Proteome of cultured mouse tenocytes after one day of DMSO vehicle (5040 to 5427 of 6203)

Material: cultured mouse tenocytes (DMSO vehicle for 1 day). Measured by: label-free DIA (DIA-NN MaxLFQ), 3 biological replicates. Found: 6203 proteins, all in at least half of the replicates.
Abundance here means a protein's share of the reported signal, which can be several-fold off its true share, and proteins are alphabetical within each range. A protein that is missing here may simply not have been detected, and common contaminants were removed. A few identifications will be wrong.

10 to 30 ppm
Acyp1 (Acylphosphatase-1); Adam19 (Disintegrin and metalloproteinase domain-containing protein 19); Agpat2 (1-acyl-sn-glycerol-3-phosphate acyltransferase beta); Agpat5 (1-acyl-sn-glycerol-3-phosphate acyltransferase epsilon); Alg10b (Dol-P-Glc:Glc(2)Man(9)GlcNAc(2)-PP-Dol alpha-1,2-glucosyltransferase); Anapc10 (Anaphase-promoting complex subunit 10); Ankrd28 (Serine/threonine-protein phosphatase 6 regulatory ankyrin repeat subunit A); Anks1a (Ankyrin repeat and SAM domain-containing protein 1A); Ar (Androgen receptor).
Arhgap18 (Rho GTPase-activating protein 18); Arhgap31 (Rho GTPase-activating protein 31); Arid4b (AT-rich interactive domain-containing protein 4B); Arl4c (ADP-ribosylation factor-like protein 4C); Armcx1 (Armadillo repeat-containing X-linked protein 1); Atf7 (Cyclic AMP-dependent transcription factor ATF-7); Atg12 (Ubiquitin-like protein ATG12); Atn1 (Atrophin-1); Axin1 (Axin-1).
B2m (Beta-2-microglobulin); Bfar (Bifunctional apoptosis regulator); Bmpr1a (Bone morphogenetic protein receptor type-1A); Bnc2 (Zinc finger protein basonuclin-2); Btd (Biotinidase); Bub1b (Mitotic checkpoint serine/threonine-protein kinase BUB1 beta); C1galt1c1 (C1GALT1-specific chaperone 1); Ca3 (Carbonic anhydrase 3); Camkk1 (Calcium/calmodulin-dependent protein kinase kinase 1).
Cbx8 (Chromobox protein homolog 8); Cd82 (CD82 antigen); Cdan1 (Codanin-1); Cdk12 (Cyclin-dependent kinase 12); Cdkal1 (Threonylcarbamoyladenosine tRNA methylthiotransferase); Cdr2l (Cerebellar degeneration-related protein 2-like); Cenpa (Histone H3-like centromeric protein A); Cenpv (Centromere protein V); Cep41 (Centrosomal protein of 41 kDa).
Chpf (Chondroitin sulfate synthase 2); Churc1 (Protein Churchill); Ckap2l (Cytoskeleton-associated protein 2-like); Clns1a (Methylosome subunit pICln); Cntn1 (Contactin-1); Cpne8 (Copine-8); Ctdspl2 (CTD small phosphatase-like protein 2); Cwc25 (Pre-mRNA-splicing factor CWC25 homolog); Cxxc1 (CXXC-type zinc finger protein 1).
Daam1 (Disheveled-associated activator of morphogenesis 1); Dalrd3 (DALR anticodon-binding domain-containing protein 3); Dbi (Acyl-CoA-binding protein); Ddx49 (Probable ATP-dependent RNA helicase DDX49); Dipk2a (Divergent protein kinase domain 2A); Dnlz (DNL-type zinc finger protein); Dph6 (Diphthine--ammonia ligase); Dus2 (tRNA-dihydrouridine(20) synthase [NAD(P)+]-like); Dync2h1 (Cytoplasmic dynein 2 heavy chain 1).
Dynlrb1 (Dynein light chain roadblock-type 1); Eif2ak3 (Eukaryotic translation initiation factor 2-alpha kinase 3); Ephb4 (Ephrin type-B receptor 4); Ercc5 (DNA excision repair protein ERCC-5); Eri1 (3'-5' exoribonuclease 1); Eri3 (ERI1 exoribonuclease 3); Ethe1 (Persulfide dioxygenase ETHE1, mitochondrial); Extl2 (Exostosin-like 2); Extl3 (Exostosin-like 3).
Fam193a (Protein FAM193A); Fastkd2 (FAST kinase domain-containing protein 2, mitochondrial); Fbxo2 (F-box only protein 2); Fbxo28 (F-box only protein 28); Fcsk (L-fucose kinase); Fgd3 (FYVE, RhoGEF and PH domain-containing protein 3); Fkbp14 (Peptidyl-prolyl cis-trans isomerase FKBP14); Foxred1 (FAD-dependent oxidoreductase domain-containing protein 1); Fsaf1 (40S small subunit processome assembly factor 1).
Furin (Furin); Garem1 (GRB2-associated and regulator of MAPK protein); Gatd1 (Glutamine amidotransferase-like class 1 domain-containing protein 1); Gfra1 (GDNF family receptor alpha-1); Glce (D-glucuronyl C5-epimerase); Gpam (Glycerol-3-phosphate acyltransferase 1, mitochondrial); Gpn3 (GPN-loop GTPase 3); Gxylt1 (Glucoside xylosyltransferase 1); Haus7 (HAUS augmin-like complex subunit 7).
Hmg20b (SWI/SNF-related matrix-associated actin-dependent regulator of chromatin subfamily E member 1-related); Ibtk (Inhibitor of Bruton tyrosine kinase); Igf2bp3 (Insulin-like growth factor 2 mRNA-binding protein 3); Inpp5b (Type II inositol 1,4,5-trisphosphate 5-phosphatase); Ints6 (Integrator complex subunit 6); Ints8 (Integrator complex subunit 8); Ipo13 (Importin-13); Irf2bp1 (Interferon regulatory factor 2-binding protein 1); Itprid2 (Protein ITPRID2).
Katnb1 (Katanin p80 WD40 repeat-containing subunit B1); Kdm4a (Lysine-specific demethylase 4A); Khdrbs3 (KH domain-containing, RNA-binding, signal transduction-associated protein 3); Khnyn (Protein KHNYN); Kif16b (Kinesin-like protein KIF16B); Kif21a (Kinesin-like protein KIF21A); Kif7 (Kinesin-like protein KIF7); Kifc3 (Kinesin-like protein KIFC3); Klhl36 (Kelch-like protein 36).
Leng8 (Leukocyte receptor cluster member 8 homolog); Lgalsl (Galectin-related protein); Lipt1 (Lipoyl amidotransferase LIPT1, mitochondrial); Lpcat4 (Lysophospholipid acyltransferase LPCAT4); Lrch4 (Leucine-rich repeat and calponin homology domain-containing protein 4); Lrrk1 (Leucine-rich repeat serine/threonine-protein kinase 1); Magi1 (Membrane-associated guanylate kinase, WW and PDZ domain-containing protein 1); Map4k3 (Mitogen-activated protein kinase kinase kinase kinase 3); Mboat2 (Membrane-bound glycerophospholipid O-acyltransferase 2).
Mbtps1 (Membrane-bound transcription factor site-1 protease); Mcts2 (Malignant T-cell-amplified sequence 2); Mcub (Calcium uniporter regulatory subunit MCUb, mitochondrial); Mecom (Histone-lysine N-methyltransferase MECOM); Mecr (Enoyl-[acyl-carrier-protein] reductase, mitochondrial); Med27 (Mediator of RNA polymerase II transcription subunit 27); Med4 (Mediator of RNA polymerase II transcription subunit 4); Mef2a (Myocyte-specific enhancer factor 2A); Mgat5 (Alpha-1,6-mannosylglycoprotein 6-beta-N-acetylglucosaminyltransferase A).
Mgrn1 (E3 ubiquitin-protein ligase MGRN1); Mios (GATOR2 complex protein MIOS); Mknk1 (MAP kinase-interacting serine/threonine-protein kinase 1); Mmp11 (Stromelysin-3); Mocs2 (Molybdopterin synthase catalytic subunit); Mrm3 (rRNA methyltransferase 3, mitochondrial); Mrpl12 (Large ribosomal subunit protein bL12m); Mrpl55 (Large ribosomal subunit protein mL55); Msi2 (RNA-binding protein Musashi homolog 2).
Myo9a (Unconventional myosin-IXa); N4bp1 (NEDD4-binding protein 1); Ncaph2 (Condensin-2 complex subunit H2); Ncs1 (Neuronal calcium sensor 1); Ndst1 (Bifunctional heparan sulfate N-deacetylase/N-sulfotransferase 1); Ndufaf7 (Protein arginine methyltransferase NDUFAF7, mitochondrial); Neu1 (Sialidase-1); Nme4 (Nucleoside diphosphate kinase, mitochondrial); Nmnat1 (Nicotinamide/nicotinic acid mononucleotide adenylyltransferase 1).
Nudt12 (NAD-capped RNA hydrolase NUDT12); Nusap1 (Nucleolar and spindle-associated protein 1); Olfml3 (Olfactomedin-like protein 3); Orc4 (Origin recognition complex subunit 4); Oxsm (3-oxoacyl-[acyl-carrier-protein] synthase, mitochondrial); Pald1 (Paladin); Pcbp3 (Poly(rC)-binding protein 3); Pclaf (PCNA-associated factor); Pcmtd1 (Protein-L-isoaspartate O-methyltransferase domain-containing protein 1).
Pcnt (Pericentrin); Pdcd5 (Programmed cell death protein 5); Pdp1 ([Pyruvate dehydrogenase [acetyl-transferring]]-phosphatase 1, mitochondrial); Pex13 (Peroxisomal membrane protein PEX13); Phka1 (Phosphorylase b kinase regulatory subunit alpha, skeletal muscle isoform); Phospho1 (Phosphoethanolamine/phosphocholine phosphatase); Pitpnm1 (Membrane-associated phosphatidylinositol transfer protein 1); Pja1 (E3 ubiquitin-protein ligase Praja-1); Plekhg5 (Pleckstrin homology domain-containing family G member 5).
Ppil1 (Peptidyl-prolyl cis-trans isomerase-like 1); Pros1 (Vitamin K-dependent protein S); Psen1 (Presenilin-1); Psmd10 (26S proteasome non-ATPase regulatory subunit 10); Ptprf (Receptor-type tyrosine-protein phosphatase F); Q3TTL0 (Uncharacterized protein C3orf38 homolog); R3hcc1 (R3H and coiled-coil domain-containing protein 1); Rab30 (Ras-related protein Rab-30); Rassf2 (Ras association domain-containing protein 2).
Rbm12b1 (RNA-binding protein 12B-A); Relb (Transcription factor RelB); Rgs19 (Regulator of G-protein signaling 19); Ric8b (Chaperone Ric-8B); Ror2 (Tyrosine-protein kinase transmembrane receptor ROR2); Rpa3 (Replication protein A 14 kDa subunit); Rpp25l (Ribonuclease P protein subunit p25-like protein); Rprd1a (Regulation of nuclear pre-mRNA domain-containing protein 1A); Rps6kb2 (Ribosomal protein S6 kinase beta-2).
Rspry1 (RING finger and SPRY domain-containing protein 1); Runx2 (Runt-related transcription factor 2); Ryk (Tyrosine-protein kinase RYK); Saal1 (Protein SAAL1); Scyl3 (Protein-associating with the carboxyl-terminal domain of ezrin); Selenos (Selenoprotein S); Sik2 (Serine/threonine-protein kinase SIK2); Sipa1 (Signal-induced proliferation-associated protein 1); Slc25a46 (Mitochondrial outer membrane protein SLC25A46).
Slc4a2 (Anion exchange protein 2); Slc6a8 (Sodium- and chloride-dependent creatine transporter 1); Smc6 (Structural maintenance of chromosomes protein 6); Smcr8 (Guanine nucleotide exchange protein SMCR8); Smg6 (Telomerase-binding protein EST1A); Snx11 (Sorting nexin-11); Snx14 (Sorting nexin-14); Snx16 (Sorting nexin-16); Sorl1 (Sortilin-related receptor).
Spats2l (SPATS2-like protein); Spg11 (Spatacsin); Spire1 (Protein spire homolog 1); Srpk2 (SRSF protein kinase 2); Ssh1 (Protein phosphatase Slingshot homolog 1); St3gal5 (Lactosylceramide alpha-2,3-sialyltransferase); Stard10 (START domain-containing protein 10); Sts (Steryl-sulfatase); Stx16 (Syntaxin-16).
Stxbp4 (Syntaxin-binding protein 4); Sufu (Suppressor of fused homolog); Tab1 (TGF-beta-activated kinase 1 and MAP3K7-binding protein 1); Tapbp (Tapasin); Tbc1d24 (TBC1 domain family member 24); Tecpr1 (Tectonin beta-propeller repeat-containing protein 1); Tgfb1i1 (Transforming growth factor beta-1-induced transcript 1 protein); Tgfbr2 (TGF-beta receptor type-2); Thsd7a (Thrombospondin type-1 domain-containing protein 7A).
Tma16 (Translation machinery-associated protein 16); Tmem254 (Transmembrane protein 254); Tmem263 (Transmembrane protein 263); Tmem65 (Transmembrane protein 65); Tmtc4 (Protein O-mannosyl-transferase TMTC4); Tnk2 (Activated CDC42 kinase 1); Tor2a (Torsin-2A); Trmt112 (Multifunctional methyltransferase subunit TRM112-like protein); Tsc1 (Hamartin).
Tssc4 (U5 small nuclear ribonucleoprotein TSSC4); Ttc28 (Tetratricopeptide repeat protein 28); Ttc33 (Tetratricopeptide repeat protein 33); Tti1 (TELO2-interacting protein 1 homolog); Ttk (Dual specificity protein kinase TTK); Tubgcp6 (Gamma-tubulin complex component 6); Wars2 (Tryptophan--tRNA ligase, mitochondrial); Wdr54 (WD repeat-containing protein 54); Wdr91 (WD repeat-containing protein 91).
Xiap (E3 ubiquitin-protein ligase XIAP); Zc3h4 (Zinc finger CCCH domain-containing protein 4); Zfand3 (AN1-type zinc finger protein 3); Zgpat (Zinc finger CCCH-type with G patch domain-containing protein); Znf592 (Zinc finger protein 592); Znf771 (Zinc finger protein 771); Znf830 (Zinc finger protein 830).

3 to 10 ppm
Abcc5 (ATP-binding cassette sub-family C member 5); Abraxas1 (BRCA1-A complex subunit Abraxas 1); Adam15 (Disintegrin and metalloproteinase domain-containing protein 15); Adck1 (AarF domain-containing protein kinase 1); Adgre5 (Adhesion G protein-coupled receptor E5); Ago3 (Protein argonaute-3); Akt3 (RAC-gamma serine/threonine-protein kinase); Aktip (AKT-interacting protein).
Anpep (Aminopeptidase N); Arhgap24 (Rho GTPase-activating protein 24); Arl6ip6 (ADP-ribosylation factor-like protein 6-interacting protein 6); B3galnt1 (UDP-GalNAc:beta-1,3-N-acetylgalactosaminyltransferase 1); B4galnt1 (Beta-1,4 N-acetylgalactosaminyltransferase 1); Bace1 (Beta-secretase 1); Bbs2 (BBSome complex member BBS2); Birc2 (Baculoviral IAP repeat-containing protein 2).
Camk1d (Calcium/calmodulin-dependent protein kinase type 1D); Ccdc51 (Mitochondrial potassium channel); Ccnb2 (G2/mitotic-specific cyclin-B2); Ccndbp1 (Cyclin-D1-binding protein 1); Cd302 (CD302 antigen); Cebpd (CCAAT/enhancer-binding protein delta); Cep43 (Centrosomal protein 43); Clasrp (CLK4-associating serine/arginine rich protein).
Clk3 (Dual specificity protein kinase CLK3); Clock (Circadian locomoter output cycles protein kaput); Cluap1 (Clusterin-associated protein 1); Cnot7 (CCR4-NOT transcription complex subunit 7); Commd5 (COMM domain-containing protein 5); Crim1 (Cysteine-rich motor neuron 1 protein); Ctcf (Transcriptional repressor CTCF); Dcn (Decorin).
Ddx28 (Probable ATP-dependent RNA helicase DDX28); Ddx55 (ATP-dependent RNA helicase DDX55); Dffa (DNA fragmentation factor subunit alpha); Dlg4 (Disks large homolog 4); Dr1 (Protein Dr1); Dtnbp1 (Dysbindin); Echdc3 (Enoyl-CoA hydratase domain-containing protein 3, mitochondrial); Efcab14 (EF-hand calcium-binding domain-containing protein 14).
Eif1ad (Probable RNA-binding protein EIF1AD); Elf1 (ETS-related transcription factor Elf-1); Ep300 (Histone acetyltransferase p300); Ep400 (E1A-binding protein p400); Eral1 (GTPase Era, mitochondrial); Exog (Nuclease EXOG, mitochondrial); Exosc3 (Exosome complex component RRP40); Fam111a (Serine protease FAM111A).
Fblim1 (Filamin-binding LIM protein 1); Fbxo9 (F-box only protein 9); Gcat (2-amino-3-ketobutyrate coenzyme A ligase, mitochondrial); Gorasp1 (Golgi reassembly-stacking protein 1); Gprasp3 (G protein-coupled receptor associated sorting protein 3); Gtf2h3 (General transcription factor IIH subunit 3); Hddc2 (5'-deoxynucleotidase HDDC2); Hells (Lymphocyte-specific helicase).
Hltf (Helicase-like transcription factor); Hoxa10 (Homeobox protein Hox-A10); Hps5 (BLOC-2 complex member HPS5); Hypk (Huntingtin-interacting protein K); Icmt (Protein-S-isoprenylcysteine O-methyltransferase); Ints5 (Integrator complex subunit 5); Iqgap2 (Ras GTPase-activating-like protein IQGAP2); Irgq (Immunity-related GTPase family Q protein).
Itga7 (Integrin alpha-7); Itgb1bp1 (Integrin beta-1-binding protein 1); Jmjd6 (Bifunctional arginine demethylase and lysyl-hydroxylase JMJD6); Jph2 (Junctophilin-2); Kdm3a (Lysine-specific demethylase 3A); Klhl22 (Kelch-like protein 22); Krit1 (Krev interaction trapped protein 1); Lysmd2 (LysM and putative peptidoglycan-binding domain-containing protein 2).
Mapkapk3 (MAP kinase-activated protein kinase 3); Mapkapk5 (MAP kinase-activated protein kinase 5); Mat1a (S-adenosylmethionine synthase isoform type-1); Mlh1 (DNA mismatch repair protein Mlh1); Mospd1 (Motile sperm domain-containing protein 1); Mthfr (Methylenetetrahydrofolate reductase (NADPH)); Mtrf1l (Peptide chain release factor 1-like, mitochondrial); Myh4 (Myosin-4).
Nav1 (Neuron navigator 1); Ndufc2 (NADH dehydrogenase [ubiquinone] 1 subunit C2); Nectin3 (Nectin-3); Nenf (Neudesin); Nherf2 (Na(+)/H(+) exchange regulatory cofactor NHE-RF2); Nid2 (Nidogen-2); Nsmaf (Protein FAN); Nsun6 (tRNA (cytosine(72)-C(5))-methyltransferase NSUN6).
Nudt14 (Uridine diphosphate glucose pyrophosphatase NUDT14); Nudt19 (Acyl-coenzyme A diphosphatase NUDT19); Oit3 (Oncoprotein-induced transcript 3 protein); Orc2 (Origin recognition complex subunit 2); Pacc1 (Proton-activated chloride channel); Pals1 (Protein PALS1); Pdxp (Chronophin); Pex3 (Peroxisomal biogenesis factor 3).
Pfkfb2 (6-phosphofructo-2-kinase/fructose-2,6-bisphosphatase 2); Phf10 (PHD finger protein 10); Phf21a (PHD finger protein 21A); Phka2 (Phosphorylase b kinase regulatory subunit alpha, liver isoform); Pik3cb (Phosphatidylinositol 4,5-bisphosphate 3-kinase catalytic subunit beta isoform); Pikfyve (1-phosphatidylinositol 3-phosphate 5-kinase); Pnpla6 (Patatin-like phospholipase domain-containing protein 6); Ppp1r37 (Protein phosphatase 1 regulatory subunit 37).
Ppp6r2 (Serine/threonine-protein phosphatase 6 regulatory subunit 2); Prkag2 (5'-AMP-activated protein kinase subunit gamma-2); Prl2c2 (Prolactin-2C2); Prmt6 (Protein arginine N-methyltransferase 6); Pyroxd1 (Pyridine nucleotide-disulfide oxidoreductase domain-containing protein 1); Rab2b (Ras-related protein Rab-2B); Rab43 (Ras-related protein Rab-43); Rem1 (GTP-binding protein REM 1).
Rgl2 (Ral guanine nucleotide dissociation stimulator-like 2); Rgl3 (Ral guanine nucleotide dissociation stimulator-like 3); Rhbdf2 (Inactive rhomboid protein 2); Rnpc3 (RNA-binding region-containing protein 3); Rprd2 (Regulation of nuclear pre-mRNA domain-containing protein 2); Senp7 (Sentrin-specific protease 7); Sgk1 (Serine/threonine-protein kinase Sgk1); Shisa4 (Protein shisa-4).
Slc23a2 (Solute carrier family 23 member 2); Slc25a32 (Solute carrier family 25 member 32); Slc7a2 (Cationic amino acid transporter 2); Smyd3 (Histone-lysine N-methyltransferase SMYD3); Snx19 (Sorting nexin-19); Srbd1 (S1 RNA-binding domain-containing protein 1); Sspn (Sarcospan); St3gal2 (CMP-N-acetylneuraminate-beta-galactosamide-alpha-2,3-sialyltransferase 2).
Stau2 (Double-stranded RNA-binding protein Staufen homolog 2); Taf5l (TAF5-like RNA polymerase II p300/CBP-associated factor-associated factor 65 kDa subunit 5L); Tbcel (Tubulin-specific chaperone cofactor E-like protein); Thnsl2 (Threonine synthase-like 2); Tigar (Fructose-2,6-bisphosphatase TIGAR); Timmdc1 (Complex I assembly factor TIMMDC1, mitochondrial); Tmed8 (Protein TMED8); Tmem87b (Transmembrane protein 87B).
Tollip (Toll-interacting protein); Tprkb (EKC/KEOPS complex subunit Tprkb); Trim12a (Tripartite motif-containing protein 12A); Tsc22d1 (TSC22 domain family protein 1); Tstd2 (Thiosulfate sulfurtransferase/rhodanese-like domain-containing protein 2); Ttc9 (Tetratricopeptide repeat protein 9A); Txnip (Thioredoxin-interacting protein); Ubl4a (Ubiquitin-like protein 4A).
Ubp1 (Upstream-binding protein 1); Ulk1 (Serine/threonine-protein kinase ULK1); Usp11 (Ubiquitin carboxyl-terminal hydrolase 11); Uxt (Protein UXT); Wdr19 (WD repeat-containing protein 19); Wdr41 (WD repeat-containing protein 41); Zdhhc3 (Palmitoyltransferase ZDHHC3); Zeb2 (Zinc finger E-box-binding homeobox 2).
Zfp36l2 (mRNA decay activator protein ZFP36L2); Zmat3 (Zinc finger matrin-type protein 3); Znf106 (Zinc finger protein 106); Zyg11b (Protein zyg-11 homolog B).